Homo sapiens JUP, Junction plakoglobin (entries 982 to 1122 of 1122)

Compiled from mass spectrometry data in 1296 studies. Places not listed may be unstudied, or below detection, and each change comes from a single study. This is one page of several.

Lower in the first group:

day 3 vs day 0 of doxycycline-induced NGN3 differentiation, in human NGN3-inducible iPSC-derived neurons (NGN3m line) differentiated in culture: 3.1x (n=3)
chronic BRAF-inhibitor resistant vs parental, both DMSO-treated, in human K029A melanoma cells: 3.7x (n=3)
pitavastatin plus GGPP vs pitavastatin alone, in BRAF-inhibitor resistant cells, in human K029A melanoma cells: 1.5x (n=3)
10-fold excess cysteine vs complete medium (24 h), in human K562 cells: 1.7x (n=4)
day 34 vs day 22 of differentiation, in kidney organoids differentiated from human induced pluripotent stem cells: 1.8x (n=3)
hepatocellular carcinoma tumor vs matched adjacent non-tumor tissue, in liver tissue of hepatocellular carcinoma patients: 1.8x (n=8)
LNCaP prostate cancer cells vs benign RWPE-1 cells, both in MEM, in human LNCaP prostate cancer cells vs human RWPE-1 benign prostate epithelial cells: 3x (n=3)
lung adenocarcinoma vs squamous cell carcinoma, in formalin-fixed paraffin-embedded non-small cell lung cancer tissue: 2.4x (n=14)
TGF-β1 (10 days) vs untreated, in human MCF10A cells: 1.6x (n=2)
IFNγ (250 U/ml, 48 h) vs untreated, in human MD55A3 melanoma cells: 5.4x (n=2)
MDA-MB-231 triple-negative breast cancer cells vs non-tumorigenic MCF-10A cells, in human MDA-MB-231 breast cancer cells vs human MCF-10A breast epithelial cells: 15x (n=9)
formalin-fixed paraffin-embedded vs fresh frozen preservation, in WHO grade I meningioma tumour tissue from patients: 2.3x (n=8)
day 21 neural stem cells vs day 0 iPSCs, in 3D neural stem cell spheroids derived from human SBAD2 iPSCs by neural induction vs human SBAD2 induced pluripotent stem cells: 3.4x (n=5)
radioresistant OE33R vs parental radiosensitive OE33P, in human OE33 oesophageal adenocarcinoma cells: 1.6x (n=4)
PC3 prostate cancer cells vs benign RWPE-1 cells, both in MEM, in human PC3 prostate cancer cells vs human RWPE-1 benign prostate epithelial cells: 6.4x (n=3)
STAU1 knockdown vs control, in human RD embryonal rhabdomyosarcoma cells: 2.2x (n=3)
12 h after enzymatic dissociation vs undissociated monolayer, in human induced pluripotent stem cell-derived retinal pigment epithelium monolayers: 1.4x (n=3)
palbociclib alone (enlarged) vs palbociclib plus Torin1 for 6 days, in human RPE1 cells arrested in G1 with palbociclib: 1.3x (n=3)
KSFM vs MEM culture medium in RWPE-1 cells, in human RWPE-1 benign prostate epithelial cells: 1.8x (n=3)
0.22 um filtration vs non-processed, in stimulated whole saliva pooled from healthy adult volunteers: quantified only in Non-processed (n=3)
rosiglitazone vs DMSO (8 days), in in vitro differentiated human SGBS adipocytes: 1.7x (n=3)
differentiation for 10 days vs undifferentiated, wild type, in human SH-SY5Y neuroblastoma cells: 1.7x (n=3)
4 days vs 0 min of differentiation, in human pluripotent stem cells differentiating into cerebral organoids: 1.3x (n=4)
8 days vs 0 min of differentiation, in human pluripotent stem cells differentiating into cerebral organoids: 1.3x (n=4)
TNF plus cycloheximide (24 h) vs before treatment, in culture supernatant of human THP-1 cells: 3x (n=4)
CPSF6 knockdown vs non-silencing control, both at 32 °C, in human U-2 OS osteosarcoma cells: 1.5x (n=4)
DON plus prostratin vs untreated, in human U937 promonocytic cells: 1.5x (n=3)

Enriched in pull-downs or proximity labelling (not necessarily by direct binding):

CD9-TurboID vs cytosolic TurboID, 30 min biotin, in streptavidin pull-downs of biotinylated proteins from CD9-knockout human A549 lung epithelial cells: 24x (n=3)
CD9-TurboID vs cytosolic TurboID, 60 min biotin, in streptavidin pull-downs of biotinylated proteins from CD9-knockout human A549 lung epithelial cells: 17x (n=3)
CD9-TurboID vs cytosolic TurboID, 240 min biotin, in streptavidin pull-downs of biotinylated proteins from CD9-knockout human A549 lung epithelial cells: 9.7x (n=3)
anti-SND1 pull-down vs IgG, uninfected cells, in co-immunoprecipitations from human A549-ACE2 cells: 2.7x (n=2)
biotin-labelled surface pull-down vs no-biotin control, in surface-biotinylated proteins from immortalized human astrocyte cell line: quantified only in Astro biotin (n=3)
biotin vs no biotin in MyrPalm-BirA* cells, in streptavidin pull-downs from sucrose-gradient fractions of human cells expressing MyrPalm-BirA*: quantified only in MyrPalm plus biotin (n=3)
MyrPalm-BirA* with biotin vs non-targeted BirA*, in streptavidin pull-downs from sucrose-gradient fractions of human cells expressing MyrPalm-BirA* vs streptavidin pull-downs from sucrose-gradient fractions of human cells expressing BirA*: quantified only in MyrPalm plus biotin (n=2)
IL-12alpha co-IP vs empty vector, both UV-irradiated, in co-immunoprecipitates from transfected human cells: 5.2x (n=3)
furan-biotin BF with NBS oxidation vs DMSO only, in avidin pull-downs from cultured human epithelial cells surface-labelled on ice: 73x (n=3)
SpCas9-Flag pull-down vs negative control pull-down, in anti-FLAG pull-downs from human DU145 cells: quantified only in SpCas9-Flag (n=3)
BirA*-GR pull-down vs BirA* alone, both vehicle-treated, in BioID streptavidin pull-downs of BirA*-GR from human Flp-In T-REx 293 cells vs streptavidin pull-downs of BirA* control from human Flp-In T-REx 293 cells: 6.3x (n=2)
RPAP3 BioID vs EGFP BioID, starvation, in streptavidin pull-downs of BioID-labelled proteins from human Flp-In T-REx 293 cells: 2.2x (n=3)
HA lysosome IP vs FLAG control IP, both DMSO-treated, in lysosome immunoprecipitates (LysoIP, HA-tagged) from patient-derived glioblastoma stem-like cells vs FLAG-tag control immunoprecipitates from patient-derived glioblastoma stem-like cells: 2.8x (n=4)
HUWE1 pull-down vs IgG control, parental cells, in immunoprecipitates from parental human HCT116 cells: quantified only in Parental HUWE1 IP (n=3)
HUWE1 pull-down vs IgG control, HUWE1-WT cells, in immunoprecipitates from human HCT116 cells with the wild-type HUWE1 cysteine re-introduced at the endogenous locus: quantified only in WT HUWE1 IP (n=3)
wild-type Sec61b pull-down vs control pull-down, in Sec61b pull-downs from human HEK293 cells: quantified only in Sec61b WT (n=2)
Kir2.1 wild-type BioID vs transmembrane control BioID, in BirA*-FLAG bait BioID streptavidin pull-downs from human Flp-In T-REx 293 cells: 10x (n=3)
Kir2.1 Δ314-315 mutant BioID vs transmembrane control BioID, in BirA*-FLAG bait BioID streptavidin pull-downs from human Flp-In T-REx 293 cells: 3.3x (n=3)
EPHB6-BirA*-FLAG pull-down vs YFP-BirA*-FLAG control, in streptavidin pull-downs from human Flp-In T-REx HEK293 cells expressing BirA* fusion proteins, treated with tetracycline and biotin: 8.2x (n=3)
SLC6A8 wild-type pull-down vs GFP alone, in Strep-Tactin pull-downs from human HEK293 Jump-In cells expressing Strep-HA tagged bait: 9.3x (n=2)
LYN-miniTurbo pull-down vs GFP-miniTurbo, both DMSO, in streptavidin pull-downs of miniTurbo proximity labelling in human Flp-In T-REx 293 cells: 8.4x (n=3)
YAP1 antibody IP in parental cells vs YAP1 antibody IP in YAP1 knockout cells, in endogenous immunopurifications from human HEK293A cells: 4.4x (n=3)
HDAC1-BirA* pull-down vs BirA*-NLS, in streptavidin pull-downs from human HEK293T cells transiently expressing BirA* fusion proteins: 3.6x (n=3)
BirA*-PHF21A pull-down vs BirA*-NLS, in streptavidin pull-downs from human HEK293T cells transiently expressing BirA* fusion proteins: 4x (n=3)
miniTurbo-CSNK1G1 (30 min biotin) vs miniTurbo-V5 alone (60 min biotin), in streptavidin pull-downs from human HEK293T cells: 110x (n=3)
miniTurbo-CSNK1G2 (30 min biotin) vs miniTurbo-V5 alone (60 min biotin), in streptavidin pull-downs from human HEK293T cells: 79x (n=3)
miniTurbo-CSNK1G3 (30 min biotin) vs miniTurbo-V5 alone (60 min biotin), in streptavidin pull-downs from human HEK293T cells: 79x (n=3)
FICD-FLAG pull-down vs untagged FICD control, in anti-FLAG pull-downs from human HEK293T cells co-expressing FICD and PLD3: 2.3x (n=3)
EPHA2-BirA*-FLAG BioID vs YFP-BirA*-FLAG control, in streptavidin pull-downs from human HEK293 T-REx cells expressing BirA*-FLAG fusions, induced with tetracycline and treated with biotin: 6.9x (n=3)
FLAG-MAPK1 pull-down vs empty vector pull-down, in anti-FLAG pull-downs from human HKE3 colon cancer cells: 3.5x (n=6)
FLAG-AXL pull-down vs empty vector pull-down, in anti-FLAG pull-downs from human HKE3 cells: 8.6x (n=6)
BirA-alpha-catenin pull-down vs BirA empty vector, in streptavidin pull-downs from human HLF hepatocellular carcinoma cells expressing doxycycline-induced BirA-tagged proteins: 10x (n=3)
His-VHHp62 pull-down vs beads without VHHp62, in anti-His magnetic bead pull-downs from lysates of human Huh7 cells: quantified only in WT VHHp62 (n=3)
wild-type VE-cadherin-GFP pull-down vs GFP alone, in anti-GFP pull-downs from lentivirally transduced human umbilical vein endothelial cells (HUVECs): 6.5x (n=3)
TYK2-TurboID vs TurboID-GFP-NES, no IFN-α2, in streptavidin pull-downs of biotinylated proteins from human MRC-5/hTERT lung fibroblasts expressing TurboID fusions: 9.5x (n=3)
TYK2-TurboID vs TurboID-GFP-NES, both with IFN-α2 for 120 min, in streptavidin pull-downs of biotinylated proteins from human MRC-5/hTERT lung fibroblasts expressing TurboID fusions: 11x (n=3)
MFN2 pull-down vs IgG control pull-down, in wild-type cells, in anti-MFN2 immunoprecipitations from human MShef11 embryonic stem cells vs anti-IgG control immunoprecipitations from human MShef11 embryonic stem cells: 3.5x (n=3)
ZDHHC20(Y181G) vs wild-type ZDHHC20, both labelled with 18-Bz probe, in probe-labelled, click-enriched proteins from human PANC-1 cells overexpressing ZDHHC20: 6.6x (n=4)
cetuximab (EGFR) pull-down vs mouse IgG, PC9 cells, in immunoprecipitates from human PC9 lung adenocarcinoma cells (EGFR Del19): quantified only in PC9 EGFR (n=3)

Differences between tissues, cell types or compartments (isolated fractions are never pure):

embryonal carcinoma cells vs foreskin fibroblasts, in Homo sapiens: quantified only in EC cells (n=3)
adipocyte-fraction EVs vs stromal vascular fraction EVs, in Homo sapiens extracellular vesicles: 6x lower (n=11)
primary adipocytes vs stromal vascular fraction, in Homo sapiens: 1.9x lower (n=7)
anion exchange late peak vs protein extract, in guanidine-HCl extracts of thoracic aortic aneurysm tissue from patients: 14x higher (n=4)
EV-rich SEC fraction vs bulk protein SEC fraction, in Homo sapiens ascites: 16x higher (n=12)
P1 subpopulation vs unfractionated bulk sEVs, in Homo sapiens cardiac progenitor cells extracellular vesicles: 1.8x higher (n=4)
P1 vs P2 subpopulation, in small extracellular vesicles from human cardiac progenitor cell cultures, SEC-separated: 2.3x higher (n=4)
nucleus vs cytosol, resting cells, in Homo sapiens CD4+ T cells: 2x higher (n=3)
isolated cerebral vessels vs bulk cortical tissue, in cortical brain tissue of healthy adult humans: 2.6x higher (n=4)
nucleus vs cytoplasm in mock-infected cells, in Homo sapiens cultured cells: 83x higher (n=4)
supermeres vs extracellular vesicle pellet, 2D culture, in conditioned medium of human DiFi colorectal cancer cells: 2.1x lower (n=3)
supermeres vs extracellular vesicle pellet, 3D culture, in conditioned medium of human DiFi colorectal cancer cells: 4x lower (n=3)
non-vesicular fraction vs small EVs, in conditioned medium of human DiFi colorectal cancer cells grown in a 3D hollow-fiber bioreactor: 20x lower (n=4)
embryonic stem cells vs foreskin fibroblasts, in Homo sapiens: quantified only in hESCs (n=3)
fibroblasts vs embryonic stem cells, in Homo sapiens: 5.6x lower (n=3)
fibroblastic foci vs IPF alveoli, in laser-capture microdissected formalin-fixed lung tissue from humans: 3.7x lower (n=12)
fibroblasts vs iPSCs, in Homo sapiens: 2.5x lower (n=3)
foreskin fibroblasts vs H9 embryonic stem cells, in Homo sapiens: 1.7x lower (n=3)
foreskin fibroblasts vs HS980 embryonic stem cells, in Homo sapiens: 1.7x lower (n=3)
nuclear vs cytoplasmic fraction, mock-infected, in Homo sapiens foreskin fibroblasts: 3.3x higher (n=3)
plasma membrane vs crude membrane in HBMEC/ciB cells, in Homo sapiens HBMEC/ciB cells: 1.9x higher (n=3)
plasma membrane vs crude membrane in hCMEC/D3 cells, in Homo sapiens hCMEC/D3 cells: 2.1x higher (n=3)
plasma membrane vs whole cell lysate, in Homo sapiens HEK293 cells: 53x higher (n=3)
nuclear fraction vs cytoplasmic fraction, in Homo sapiens HEK293F cells: 5.1x higher (n=4)
microsomes vs cell lysate, in human HEK293T cells expressing cleavable epitope-tagged SEC61b: 1.5x higher (n=3)
hepatic stellate cells vs hepatocytes, in Homo sapiens: 2.8x lower (n=3)
HLE cells vs PH5CH hepatocytes, in Homo sapiens: 3.3x lower (n=3)
HT-29 cells vs iPSCs, in Homo sapiens: 2x higher (n=3)
hiPS cells vs HEK293 cells, both carrying inducible KRAB-dCas9, in Homo sapiens: 8.5x higher (n=3)
30,000 g pellet vs 10,000 g pellet, in extracellular vesicles from conditioned medium of human Jurkat cells: 1.8x higher (n=3)
100,000 g pellet vs 10,000 g pellet, in extracellular vesicles from conditioned medium of human Jurkat cells: 2.8x higher (n=3)
liver sinusoidal endothelial cells vs hepatocytes, in Homo sapiens: 2.8x lower (n=3)
MCF-7 vs HEK293 cells, in Homo sapiens: 1.8x higher (n=3)
MDA-MB-453 exosomes vs MCF7 exosomes, in Homo sapiens extracellular vesicles: 1.8x lower (n=4)
extracellular vesicle fraction vs soluble factor fraction, in serum-free conditioned medium of human MRC5 lung fibroblasts: 23x higher (n=5)
nucleus vs whole cell input, in human neural stem cells: 1.5x higher (n=4)
nucleus vs cytosol, in human neural stem cells: 1.8x higher (n=4)
islets vs exocrine tissue, non-pregnant, in Homo sapiens: 2x lower (n=6)
stroma vs tumor epithelium, in Homo sapiens: 2.3x lower (n=15)
PC3 vs 22RV1 cells, both vehicle controls in full medium, in Homo sapiens: 20x lower (n=2)
large EVs vs small EVs, both from non-demented controls, in Homo sapiens prefrontal cortex: 5.4x lower (n=3, technical repeats)
RKO cells vs iPSCs, in Homo sapiens: 5x lower (n=3)
SCC-25 cells vs HSC-6 cells, in Homo sapiens: 2.1x higher (n=3)
small extracellular vesicles vs cell lysate, in human SW480 colorectal cancer cells: 6.3x higher (n=3)
large extracellular vesicles vs cell lysate, in human SW480 colorectal cancer cells: 6.2x higher (n=3)
small membrane-bound remnants vs cell lysate, in human SW480 colorectal cancer cells: 2.2x higher (n=3)
small extracellular vesicles vs cell lysate, in human SW620 colorectal cancer cells: 14x higher (n=3)
large extracellular vesicles vs cell lysate, in human SW620 colorectal cancer cells: 11x higher (n=3)
small membrane-bound remnants vs cell lysate, in human SW620 colorectal cancer cells: 3.9x higher (n=3)
extracellular vesicles vs whole cell lysate, in Homo sapiens trophectoderm stem cells: 27x higher (n=6)
type 2 vs type 1 fibres, before training, in Homo sapiens: 2.7x lower (n=4)
whole adipose tissue vs stromal vascular fraction, in Homo sapiens: 1.7x lower (n=7)

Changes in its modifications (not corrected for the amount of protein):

S125 phosphorylation (P14923): 10% serum (10 min) vs untreated, in human ML-1 cells: 1.7x lower (n=4)
S170 phosphorylation (P14923): 10% serum (10 min) vs untreated, in human HaCaT cells: 11x higher (n=4)
S170 phosphorylation (P14923): 10% serum (10 min) vs untreated, in human ML-1 cells: 3.6x higher (n=4)
S182 phosphorylation (P14923): MRTX1257 (24 h) vs DMSO, in human NCI-H358 lung cancer cells: 1.3x higher (n=4)
S182 phosphorylation (P14923): lapatinib (24 h) vs DMSO, in human OE19 oesophageal adenocarcinoma cells: 1.6x higher (n=3)
S182 phosphorylation (P14923): DYRK1B-SFB overexpression (doxycycline, 36 h) vs DYRK1B control line, in human RPE1 epithelial cells: 2.2x higher (n=2)
S182 phosphorylation (P14923): DYRK1A(WT)-SFB overexpression vs parental, in human RPE-1 retinal pigment epithelial cells: 3.8x higher (n=4)
S182 phosphorylation (P14923): kinase-dead DYRK1A(K188R)-SFB vs wild-type DYRK1A-SFB overexpression, in human RPE-1 retinal pigment epithelial cells: 14x lower (n=4)
S28 phosphorylation (P14923): 10% serum (10 min) vs untreated, in human ML-1 cells: 12x lower (n=4)
S433 phosphorylation (P14923): 10% serum (10 min) vs untreated, in human HaCaT cells: 4x lower (n=4)
S665 phosphorylation (P14923): Salmonella infection (30 min) vs uninfected, in human HCT116 cells: 1.8x higher (n=3)
S665 phosphorylation (P14923): advanced heart failure vs non-failing control, in left ventricle myocardium of adult humans: 2x lower (n=8)
S665 phosphorylation (P14923): vvDD-IL2 vaccinia virus infection vs mock, in human PANC-1 pancreatic carcinoma cells: 1.7x lower (n=4)
S665 phosphorylation (P14923): DYRK1A(WT)-SFB overexpression vs parental, in human RPE-1 retinal pigment epithelial cells: 1.8x higher (n=4)
S665 phosphorylation (P14923): kinase-dead DYRK1A(K188R)-SFB vs wild-type DYRK1A-SFB overexpression, in human RPE-1 retinal pigment epithelial cells: 2.6x lower (n=4)
S665 phosphorylation (P14923): 4 days vs 0 min of differentiation, in human pluripotent stem cells differentiating into cerebral organoids: 1.5x higher (n=4)
S665 phosphorylation (P14923): 8 days vs 0 min of differentiation, in human pluripotent stem cells differentiating into cerebral organoids: 1.6x higher (n=4)
S665 phosphorylation (P14923): additional 10% serum (10 min) vs untreated, in human SU-DHL-4 cells: 3.9x lower (n=4)
S665 phosphorylation (P14923): MRTX1257 (24 h) vs DMSO, in human SW837 colorectal cancer cells: 1.4x higher (n=4)
S94 phosphorylation (P14923): 10% serum (10 min) vs untreated, in human DLD-1 cells: 54x lower (n=4)
T669 phosphorylation (P14923): 10% serum (10 min) vs untreated, in human HaCaT cells: 9.3x lower (n=4)
Y20 phosphorylation (P14923): 10% serum (10 min) vs untreated, in human BT-474 cells: 1.7x lower (n=4)
Y594 phosphorylation (P14923): 10% serum (10 min) vs untreated, in human BT-474 cells: 2.3x lower (n=4)